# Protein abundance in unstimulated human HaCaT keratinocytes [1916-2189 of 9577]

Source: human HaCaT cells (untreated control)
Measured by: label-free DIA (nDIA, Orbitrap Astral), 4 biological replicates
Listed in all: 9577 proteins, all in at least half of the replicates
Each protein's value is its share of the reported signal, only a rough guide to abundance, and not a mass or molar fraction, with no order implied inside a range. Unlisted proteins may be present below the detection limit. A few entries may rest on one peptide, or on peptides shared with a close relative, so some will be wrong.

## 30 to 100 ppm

AAAS
ABCF2
ABCF3
ABHD10
ACOT1
ADPRS
AGK
AGL
ALDH3A1
ALDH4A1
ALG5
ALPP
AP1M1
AP2S1
AQR
ARFGAP2
ARHGAP17
ARHGDIB
ARMT1
ASPH
ATAD3B
ATP6V0C
BAG2
BAZ1B
BCAS2
BCAT1
BICD2
CASD1
CASP3
CBFB
CBX1
CDH13
CDK9
CELF1
CGN
CHD3
CHERP
CHMP3
CISD2
CLASP1
CLPTM1L
CNTNAP5
COPS3
COPS8
CPSF1
CSNK2A2
CUL3
DAG1
DCTN1
DCTN3
DIP2B
DNAJA3
DNMT1
DPM3
DRAP1
DRG1
DSG3
DTD1
EIF1
EIF2B3
EML3
ENY2
ERLIN1
ERMP1
EXOSC4
FAT2
FIP1L1
FLOT2
FTH1
GALK1
GALNT7
GFPT2
GHITM
GLG1
GLYR1
GNS
GPS1
GPX1
GRB2
GRSF1
GSPT2
GSTM3
HACD2
HAGH
HDAC2
HDHD5
HEBP1
HEXA
HGS
HS3ST3B1
HSPA4L
HSPA6
HSPBP1
HTATSF1
HTT
ILK
IRF2BP2
IRF2BPL
ISY1
KDM1A
KDM2A
KIF11
LACTB2
LAMTOR1
LGALS7
LIMS1
LIPA
LOC102724159
LPP
LSM4
LSM5
LSR
LUC7L3
LYRM7
LZIC
MACROD1
MAGT1
MAOA
MAP2K2
MAPK3
MAVS
MEMO1
METAP1
MIX23
MKKS
MOV10
MRPL11
MRPL15
MRPL17
MRPL38
MRPL40
MRPL43
MRPL49
MRPS10
MRPS15
MRPS16
MRPS31
MRPS9
MTHFD2
MYO6
NAPG
NCAPD2
NCAPH
NDUFB5
NDUFS5
NEMF
NFS1
NPC2
NPLOC4
NPTN
NT5DC1
NTMT1
NUCKS1
NUP160
NUP37
NUP62
OGFR
OGT
OXA1L
PAWR
PCYOX1
PDCD11
PET100
PGM2
PGM3
PHF5A
PHF6
PIN1
PKP2
PLOD1
POLR1G
POLR2A
PPIL3
PPP1R10
PPP1R13L
PPP3CB
PPP6C
PRKAR2A
PSMB9
PSMG2
PTCD3
PTMS
PTPN11
RANBP3
RAP1GDS1
RAP2B
RBM10
RBM28
RBM42
RCN2
RER1
RFC5
RHOT2
RNF213
RPL36A
RPL7L1
RPRD1A
RPS29
RPS6KA3
RRAS2
RUFY1
SCEL
SCO1
SCRIB
SEC23B
SEC63
SIGMAR1
SLC35B2
SLC4A7
SLC7A1
SLFN5
SLIT1
SMARCA4
SMARCB1
SMCHD1
SNRPC
SNRPF
SNTB2
SNX2
SNX27
SNX3
SON
SP140L
SPAG9
SQSTM1
SRPRA
STK38
STUB1
STXBP2
STXBP3
SUCLG2
SUPT5H
SVIL
TBCD
TBL3
TGOLN2
THOP1
TIA1
TKFC
TM9SF4
TMED4
TMEM126A
TMTC3
TNS3
TOMM6
TP53BP1
TRAM1
TRIM21
TRIP10
TRIP11
TSR1
TSTD1
TUBG1
TXLNA
UBA6
UBE2V2
UBL5
UCK2
UGT1A6
USP15
USP8
UTP15
VPS25
VPS26B
WDR18
WDR82
XPO7
YIPF4
YME1L1
ZC3H11A
ZC3H14
ZC3H15
ZDHHC13
ZW10